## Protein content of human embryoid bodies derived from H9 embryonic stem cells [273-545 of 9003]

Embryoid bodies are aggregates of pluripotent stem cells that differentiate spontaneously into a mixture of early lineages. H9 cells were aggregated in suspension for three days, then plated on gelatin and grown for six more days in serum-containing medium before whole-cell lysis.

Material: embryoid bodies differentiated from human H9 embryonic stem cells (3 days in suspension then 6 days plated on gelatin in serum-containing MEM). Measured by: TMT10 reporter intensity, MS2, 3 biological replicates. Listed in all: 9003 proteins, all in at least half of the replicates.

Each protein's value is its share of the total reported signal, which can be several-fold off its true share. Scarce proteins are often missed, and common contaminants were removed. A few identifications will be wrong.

| gene | description | amount (%) |
| --- | --- | --- |
| BCLAF1 | Bcl-2-associated transcription factor 1 | 0.056 |
| GLG1 | Golgi apparatus protein 1 | 0.056 |
| RPL6 | Large ribosomal subunit protein eL6 | 0.056 |
| PSAT1 | Phosphoserine aminotransferase | 0.055 |
| HSPA1B/HSPA1A | Heat shock 70 kDa protein 1B | 0.055 |
| PAICS | Bifunctional phosphoribosylaminoimidazole carboxylase/phosphoribosylaminoimidazole succinocarboxamide synthetase | 0.055 |
| KRT19 | Keratin, type I cytoskeletal 19 | 0.055 |
| EZR | Ezrin | 0.055 |
| NOLC1 | Nucleolar and coiled-body phosphoprotein 1 | 0.055 |
| HNRNPDL | Heterogeneous nuclear ribonucleoprotein D-like | 0.055 |
| CTNNB1 | Catenin beta-1 | 0.055 |
| TPM3 | Tropomyosin 3 | 0.055 |
| CCT4 | T-complex protein 1 subunit delta | 0.055 |
| RCC2 | Protein RCC2 | 0.055 |
| EIF5B | Eukaryotic translation initiation factor 5B | 0.054 |
| PDCD6IP | Programmed cell death 6-interacting protein | 0.054 |
| RAB1A | Ras-related protein Rab-1A | 0.054 |
| UBA2 | SUMO-activating enzyme subunit 2 | 0.054 |
| PFN1 | Profilin-1 | 0.054 |
| SF3A1 | Splicing factor 3A subunit 1 | 0.054 |
| THBS1 | Thrombospondin-1 | 0.054 |
| PPP2R1A | Serine/threonine-protein phosphatase 2A 65 kDa regulatory subunit A alpha isoform | 0.054 |
| ABCF1 | ATP-binding cassette sub-family F member 1 | 0.054 |
| RPL5 | Large ribosomal subunit protein uL18 | 0.054 |
| EFTUD2 | 116 kDa U5 small nuclear ribonucleoprotein component | 0.054 |
| RACK1 | Small ribosomal subunit protein RACK1 | 0.054 |
| G3BP1 | Ras GTPase-activating protein-binding protein 1 | 0.054 |
| ATRX | Transcriptional regulator ATRX | 0.054 |
| AP1B1 | AP-1 complex subunit beta-1 | 0.053 |
| UGGT1 | UDP-glucose:glycoprotein glucosyltransferase 1 | 0.053 |
| USP7 | Ubiquitin carboxyl-terminal hydrolase 7 | 0.053 |
| PRMT1 | Protein arginine N-methyltransferase 1 | 0.053 |
| RPS3A | Small ribosomal subunit protein eS1 | 0.053 |
| COL6A3 | Collagen alpha-3(VI) chain | 0.053 |
| HDGF | Hepatoma-derived growth factor | 0.053 |
| USP9X | Ubiquitin carboxyl-terminal hydrolase 9X | 0.053 |
| BAZ1B | Tyrosine-protein kinase BAZ1B | 0.053 |
| CKAP4 | Cytoskeleton-associated protein 4 | 0.053 |
| RPL7 | Large ribosomal subunit protein uL30 | 0.052 |
| TPP2 | Tripeptidyl-peptidase 2 | 0.052 |
| EIF4B | Eukaryotic translation initiation factor 4B | 0.052 |
| PSMD1 | 26S proteasome non-ATPase regulatory subunit 1 | 0.052 |
| SRP14 | Signal recognition particle 14 kDa protein | 0.052 |
| RPS3 | Small ribosomal subunit protein uS3 | 0.052 |
| WDHD1 | WD repeat and HMG-box DNA-binding protein 1 | 0.052 |
| HNRNPD | Heterogeneous nuclear ribonucleoprotein D0 | 0.052 |
| DCTN1 | Dynactin subunit 1 | 0.052 |
| COL1A1 | Collagen alpha-1(I) chain | 0.052 |
| FBN1 | Fibrillin-1 | 0.051 |
| ACO2 | Aconitate hydratase, mitochondrial | 0.051 |
| PPIB | Peptidyl-prolyl cis-trans isomerase B | 0.051 |
| EIF3C | Eukaryotic translation initiation factor 3 subunit C | 0.051 |
| H1-10 | Histone H1.10 | 0.051 |
| KDM3B | Lysine-specific demethylase 3B | 0.051 |
| SRRT | Serrate RNA effector molecule homolog | 0.051 |
| HSD17B4 | Peroxisomal multifunctional enzyme type 2 | 0.051 |
| SSRP1 | FACT complex subunit SSRP1 | 0.05 |
| EIF4A3 | Eukaryotic initiation factor 4A-III | 0.05 |
| NPEPPS | Puromycin-sensitive aminopeptidase | 0.05 |
| GPI | Glucose-6-phosphate isomerase | 0.05 |
| HADHA | Trifunctional enzyme subunit alpha, mitochondrial | 0.05 |
| COPB2 | Coatomer subunit beta' | 0.05 |
| TUFM | Elongation factor Tu, mitochondrial | 0.05 |
| LRBA | Lipopolysaccharide-responsive and beige-like anchor protein | 0.05 |
| PFKM | ATP-dependent 6-phosphofructokinase, muscle type | 0.05 |
| EEF1D | Elongation factor 1-delta | 0.05 |
| LAMA5 | Laminin subunit alpha-5 | 0.05 |
| NUP93 | Nuclear pore complex protein Nup93 | 0.05 |
| DDX21 | Nucleolar RNA helicase 2 | 0.049 |
| GTF3C1 | General transcription factor 3C polypeptide 1 | 0.049 |
| BPTF | Nucleosome-remodeling factor subunit BPTF | 0.049 |
| SRSF1 | Serine/arginine-rich splicing factor 1 | 0.049 |
| YARS1 | Tyrosine--tRNA ligase, cytoplasmic | 0.049 |
| LMNA | Prelamin-A/C | 0.049 |
| RTCB | RNA-splicing ligase RtcB homolog | 0.049 |
| POLR2A | DNA-directed RNA polymerase II subunit RPB1 | 0.049 |
| ADH5 | Alcohol dehydrogenase class-3 | 0.049 |
| TUBB | Tubulin beta chain | 0.048 |
| ACTN1 | Alpha-actinin-1 | 0.048 |
| SLC25A5 | ADP/ATP translocase 2 | 0.048 |
| USP5 | Ubiquitin carboxyl-terminal hydrolase 5 | 0.048 |
| HK1 | Hexokinase-1 | 0.048 |
| RPS4X | Small ribosomal subunit protein eS4, X isoform | 0.048 |
| HCFC1 | Host cell factor 1 | 0.048 |
| TARS1 | Threonine--tRNA ligase 1, cytoplasmic | 0.048 |
| CHD1 | Chromodomain-helicase-DNA-binding protein 1 | 0.048 |
| TNPO1 | Transportin-1 | 0.048 |
| TRAP1 | Heat shock protein 75 kDa, mitochondrial | 0.048 |
| RPL8 | Large ribosomal subunit protein uL2 | 0.048 |
| SLC25A3 | Solute carrier family 25 member 3 | 0.048 |
| EEF1G | Elongation factor 1-gamma | 0.047 |
| BZW1 | eIF5-mimic protein 2 | 0.047 |
| THRAP3 | Thyroid hormone receptor-associated protein 3 | 0.047 |
| XPO5 | Exportin-5 | 0.047 |
| UCHL1 | Ubiquitin carboxyl-terminal hydrolase isozyme L1 | 0.047 |
| PFAS | Phosphoribosylformylglycinamidine synthase | 0.047 |
| GART | Trifunctional purine biosynthetic protein adenosine-3 | 0.047 |
| RPA1 | Replication protein A 70 kDa DNA-binding subunit | 0.047 |
| SPTBN2 | Spectrin beta chain, non-erythrocytic 2 | 0.047 |
| DYNC2H1 | Cytoplasmic dynein 2 heavy chain 1 | 0.047 |
| COPB1 | Coatomer subunit beta | 0.046 |
| COL2A1 | Collagen alpha-1(II) chain | 0.046 |
| PRKCSH | Glucosidase 2 subunit beta | 0.046 |
| PSMD3 | 26S proteasome non-ATPase regulatory subunit 3 | 0.046 |
| TNKS1BP1 | 182 kDa tankyrase-1-binding protein | 0.046 |
| PDS5B | Sister chromatid cohesion protein PDS5 homolog B | 0.046 |
| FABP5 | Fatty acid-binding protein 5 | 0.046 |
| MDH1 | Malate dehydrogenase, cytoplasmic | 0.045 |
| CCT7 | T-complex protein 1 subunit eta | 0.045 |
| H1-3 | Histone H1.3 | 0.045 |
| HEATR1 | HEAT repeat-containing protein 1 | 0.045 |
| CNN3 | Calponin-3 | 0.045 |
| DNM2 | Dynamin-2 | 0.045 |
| NUP210 | Nuclear pore membrane glycoprotein 210 | 0.045 |
| RPS5 | Small ribosomal subunit protein uS7 | 0.045 |
| U2AF1 | Splicing factor U2AF 35 kDa subunit | 0.045 |
| CNDP2 | Cytosolic non-specific dipeptidase | 0.045 |
| NUP98 | Nuclear pore complex protein Nup98-Nup96 | 0.045 |
| CSDE1 | Cold shock domain-containing protein E1 | 0.045 |
| EIF3B | Eukaryotic translation initiation factor 3 subunit B | 0.045 |
| UPF1 | Regulator of nonsense transcripts 1 | 0.045 |
| KHDRBS1 | KH domain-containing, RNA-binding, signal transduction-associated protein 1 | 0.045 |
| NOP56 | Nucleolar protein 56 | 0.044 |
| SON | Protein SON | 0.044 |
| SLTM | SAFB-like transcription modulator | 0.044 |
| ECPAS | Proteasome adapter and scaffold protein ECM29 | 0.044 |
| EIF4G2 | Eukaryotic translation initiation factor 4 gamma 2 | 0.044 |
| MYO1B | Unconventional myosin-Ib | 0.044 |
| KIAA1217 | Sickle tail protein homolog | 0.044 |
| NUDC | Nuclear migration protein nudC | 0.044 |
| L1TD1 | LINE-1 type transposase domain-containing protein 1 | 0.044 |
| GOT2 | Aspartate aminotransferase, mitochondrial | 0.044 |
| IGF2BP2 | Insulin-like growth factor 2 mRNA-binding protein 2 | 0.044 |
| RPL10A | Large ribosomal subunit protein uL1 | 0.044 |
| API5 | Apoptosis inhibitor 5 | 0.044 |
| RUVBL2 | RuvB-like 2 | 0.044 |
| RARS1 | Arginine--tRNA ligase, cytoplasmic | 0.044 |
| DPP3 | Dipeptidyl peptidase 3 | 0.044 |
| RRM1 | Ribonucleoside-diphosphate reductase large subunit | 0.044 |
| SEPTIN7 | Septin-7 | 0.044 |
| PHIP | PH-interacting protein | 0.043 |
| ROCK1 | Rho-associated protein kinase 1 | 0.043 |
| HNRNPH3 | Heterogeneous nuclear ribonucleoprotein H3 | 0.043 |
| NUP205 | Nuclear pore complex protein Nup205 | 0.043 |
| SHMT2 | Serine hydroxymethyltransferase, mitochondrial | 0.043 |
| HP1BP3 | Heterochromatin protein 1-binding protein 3 | 0.043 |
| MCM7 | DNA replication licensing factor MCM7 | 0.043 |
| CGN | Cingulin | 0.043 |
| PBRM1 | Protein polybromo-1 | 0.043 |
| PGD | 6-phosphogluconate dehydrogenase, decarboxylating | 0.043 |
| NCKAP1 | Nck-associated protein 1 | 0.043 |
| KARS1 | Lysine--tRNA ligase | 0.043 |
| DDX18 | ATP-dependent RNA helicase DDX18 | 0.043 |
| VCAN | Versican core protein | 0.043 |
| HNRNPUL2 | Heterogeneous nuclear ribonucleoprotein U-like protein 2 | 0.043 |
| ARID1A | AT-rich interactive domain-containing protein 1A | 0.043 |
| FAT1 | Protocadherin Fat 1 | 0.043 |
| SKIC3 | Superkiller complex protein 3 | 0.042 |
| RECQL | ATP-dependent DNA helicase Q1 | 0.042 |
| PUF60 | Poly(U)-binding-splicing factor PUF60 | 0.042 |
| NUP153 | Nuclear pore complex protein Nup153 | 0.042 |
| DDX3X | ATP-dependent RNA helicase DDX3X | 0.042 |
| HDAC2 | Histone deacetylase 2 | 0.042 |
| VDAC2 | Non-selective voltage-gated ion channel VDAC2 | 0.042 |
| RBM14 | RNA-binding protein 14 | 0.042 |
| PYGL | Glycogen phosphorylase, liver form | 0.042 |
| OLA1 | Obg-like ATPase 1 | 0.042 |
| P4HA1 | Prolyl 4-hydroxylase subunit alpha-1 | 0.042 |
| NIPBL | Nipped-B-like protein | 0.042 |
| PRPF6 | Pre-mRNA-processing factor 6 | 0.042 |
| AP3B1 | AP-3 complex subunit beta-1 | 0.042 |
| GLUD1 | Glutamate dehydrogenase 1, mitochondrial | 0.042 |
| TUBB6 | Tubulin beta-6 chain | 0.042 |
| MDH2 | Malate dehydrogenase, mitochondrial | 0.042 |
| GLOD4 |  | 0.042 |
| UGDH | UDP-glucose 6-dehydrogenase | 0.042 |
| XRN2 | 5'-3' exoribonuclease 2 | 0.041 |
| GARS1 | Glycine--tRNA ligase | 0.041 |
| TMPO | Lamina-associated polypeptide 2, isoform alpha | 0.041 |
| EML4 | Echinoderm microtubule-associated protein-like 4 | 0.041 |
| ZNF462 | Zinc finger protein 462 | 0.041 |
| PSMD11 | 26S proteasome non-ATPase regulatory subunit 11 | 0.041 |
| PTPN13 | Tyrosine-protein phosphatase non-receptor type 13 | 0.041 |
| TFRC | Transferrin receptor protein 1 | 0.041 |
| MTREX | Exosome RNA helicase MTR4 | 0.041 |
| LIG3 | DNA ligase 3 | 0.041 |
| QARS1 | Glutamine--tRNA ligase | 0.041 |
| ITGB1 | Integrin beta-1 | 0.041 |
| ARPC1A | Actin related protein 2/3 complex subunit 1A | 0.041 |
| SLC25A13 | Electrogenic aspartate/glutamate antiporter SLC25A13, mitochondrial | 0.041 |
| VARS1 | Valine--tRNA ligase | 0.041 |
| NOP58 | Nucleolar protein 58 | 0.041 |
| CHD7 | Chromodomain-helicase-DNA-binding protein 7 | 0.041 |
| ZFR | Zinc finger RNA-binding protein | 0.041 |
| PLCG1 | 1-phosphatidylinositol 4,5-bisphosphate phosphodiesterase gamma-1 | 0.041 |
| NUP214 | Nuclear pore complex protein Nup214 | 0.041 |
| LRRC40 | Leucine-rich repeat-containing protein 40 | 0.041 |
| AKAP9 | A-kinase anchor protein 9 | 0.041 |
| MYO6 | Unconventional myosin-VI | 0.041 |
| NAA50 | N-alpha-acetyltransferase 50 | 0.04 |
| MYL12A/MYL12B | Myosin regulatory light chain 12A | 0.04 |
| GMPS | GMP synthase [glutamine-hydrolyzing] | 0.04 |
| IDH2 | Isocitrate dehydrogenase [NADP], mitochondrial | 0.04 |
| BOD1L1 | Biorientation of chromosomes in cell division protein 1-like 1 | 0.04 |
| LTBP1 | Latent-transforming growth factor beta-binding protein 1 | 0.04 |
| SEPTIN11 | Septin-11 | 0.04 |
| PRDX3 | Thioredoxin-dependent peroxide reductase, mitochondrial | 0.04 |
| MTA1 | Metastasis-associated protein MTA1 | 0.04 |
| CUL3 | Cullin-3 | 0.04 |
| EXOSC10 | Exosome complex component 10 | 0.04 |
| DDX23 | Probable ATP-dependent RNA helicase DDX23 | 0.04 |
| BCAP31 | B-cell receptor-associated protein 31 | 0.04 |
| TALDO1 | Transaldolase | 0.04 |
| AFDN | Afadin | 0.04 |
| SART3 | Spliceosome associated factor 3, U4/U6 recycling protein | 0.04 |
| FKBP5 | Peptidyl-prolyl cis-trans isomerase FKBP5 | 0.04 |
| FXR1 | RNA-binding protein FXR1 | 0.04 |
| PSMA1 | Proteasome subunit alpha type-1 | 0.04 |
| MRE11 | Double-strand break repair protein MRE11 | 0.04 |
| LARP1 | La-related protein 1 | 0.04 |
| AHNAK2 | Protein AHNAK2 | 0.04 |
| PARK7 | Parkinson disease protein 7 | 0.04 |
| UBA6 | Ubiquitin-like modifier-activating enzyme 6 | 0.039 |
| NHERF1 | Na(+)/H(+) exchange regulatory cofactor NHE-RF1 | 0.039 |
| LAP3 | Cytosol aminopeptidase | 0.039 |
| PALLD | Palladin | 0.039 |
| PPA1 | Inorganic pyrophosphatase | 0.039 |
| HNRNPF | Heterogeneous nuclear ribonucleoprotein F | 0.039 |
| CBX5 | Chromobox protein homolog 5 | 0.039 |
| MYBBP1A | Myb-binding protein 1A | 0.039 |
| TAGLN2 | Transgelin-2 | 0.039 |
| YWHAG | 14-3-3 protein gamma | 0.039 |
| DIAPH1 | Protein diaphanous homolog 1 | 0.039 |
| CCAR1 | Cell division cycle and apoptosis regulator protein 1 | 0.039 |
| CNN2 | Calponin-2 | 0.039 |
| CTNND1 | Catenin delta-1 | 0.039 |
| SUGP2 | SURP and G-patch domain-containing protein 2 | 0.039 |
| CLASP1 | CLIP-associating protein 1 | 0.039 |
| DDX39A | ATP-dependent RNA helicase DDX39A | 0.039 |
| JUP | Junction plakoglobin | 0.039 |
| PNN | Pinin | 0.039 |
| RRP1B | Ribosomal RNA processing protein 1 homolog B | 0.039 |
| RPAP3 | RNA polymerase II-associated protein 3 | 0.039 |
| STRAP | Serine-threonine kinase receptor-associated protein | 0.039 |
| ARFGEF1 | Brefeldin A-inhibited guanine nucleotide-exchange protein 1 | 0.038 |
| HIP1 | Huntingtin-interacting protein 1 | 0.038 |
| MACROH2A2 | Core histone macro-H2A.2 | 0.038 |
| AKR1B1 | Aldo-keto reductase family 1 member B1 | 0.038 |
| PPP1R12A | Protein phosphatase 1 regulatory subunit 12A | 0.038 |
| NSUN2 | RNA cytosine C(5)-methyltransferase NSUN2 | 0.038 |
| CACYBP | Calcyclin-binding protein | 0.038 |
| CTPS1 | CTP synthase 1 | 0.038 |
| LRP2 | Low-density lipoprotein receptor-related protein 2 | 0.038 |
| CTSD | Cathepsin D | 0.038 |
| HNRNPAB | Heterogeneous nuclear ribonucleoprotein A/B | 0.038 |
| NSF | Vesicle-fusing ATPase | 0.038 |
| NLN | Neurolysin, mitochondrial | 0.038 |
| YWHAQ | 14-3-3 protein theta | 0.038 |
| ASPH | Aspartyl/asparaginyl beta-hydroxylase | 0.038 |
| IDE | Insulin-degrading enzyme | 0.038 |
| ALDH9A1 | 4-trimethylaminobutyraldehyde dehydrogenase | 0.038 |
| FKBP10 | Peptidyl-prolyl cis-trans isomerase FKBP10 | 0.038 |
| SNX2 | Sorting nexin-2 | 0.038 |
| CEP170 | Centrosomal protein of 170 kDa | 0.038 |
| ENAH | Protein enabled homolog | 0.038 |
| SUPT5H | Transcription elongation factor SPT5 | 0.038 |
| KLC1 | Kinesin light chain 1 | 0.037 |
| RANGAP1 | Ran GTPase-activating protein 1 | 0.037 |
| SLC25A24 | Mitochondrial adenyl nucleotide antiporter SLC25A24 | 0.037 |
| IPO9 | Importin-9 | 0.037 |
| POLD1 | DNA polymerase delta catalytic subunit | 0.037 |
| SMARCA1 | SWI/SNF-related matrix-associated actin-dependent regulator of chromatin subfamily A member 1 | 0.037 |
| SEC31A | Protein transport protein Sec31A | 0.037 |